## PA14_29390 Phage_base_V domain-containing protein, Pseudomonas aeruginosa [A0A0H2ZCD8]

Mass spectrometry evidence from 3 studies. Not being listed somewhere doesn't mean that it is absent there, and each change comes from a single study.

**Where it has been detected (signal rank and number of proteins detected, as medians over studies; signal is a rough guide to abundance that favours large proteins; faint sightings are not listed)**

- pellicle biofilm [#950 of 1800 (1 study)]
- cultured cells [#1600 of 2800 (3 studies, 960 to 3000)]

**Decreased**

- Pseudomonas aeruginosa UCBPP-PA14 cells in MOPS minimal medium | transition to carbon starvation (immediately after switch) vs 48 h nitrogen starvation | 2× (n=4)
- Pseudomonas aeruginosa UCBPP-PA14 cells in MOPS minimal medium | 24 h carbon starvation (after nitrogen starvation) vs 48 h nitrogen starvation | 2× (n=4)